**B4DR52 (Histone H2B) in Homo sapiens**

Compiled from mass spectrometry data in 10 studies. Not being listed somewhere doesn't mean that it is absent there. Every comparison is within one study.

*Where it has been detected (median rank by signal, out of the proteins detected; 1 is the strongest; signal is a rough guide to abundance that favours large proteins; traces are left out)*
SEM cells: rank 7 of 8100 (1 study)
craniopharyngioma: rank 13 of 5300 (1 study)
GAMG cells: rank 17 of 7400 (1 study)
T2 cells: rank 21 of 4700 (1 study)
liver microtissues: rank 18 of 1300 (1 study)
coronary artery smooth muscle cells: rank 76 of 3600 (2 studies, 46 to 110)
hTERT-BJ-5ta fibroblasts: rank 620 of 2300 (1 study)

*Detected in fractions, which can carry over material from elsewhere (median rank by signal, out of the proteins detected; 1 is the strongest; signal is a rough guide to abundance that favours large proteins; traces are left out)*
UL3 cells, acid-soluble proteins: rank 62 of 340 (1 study)
RPE-1 cells, culture medium: rank 91 of 410 (1 study)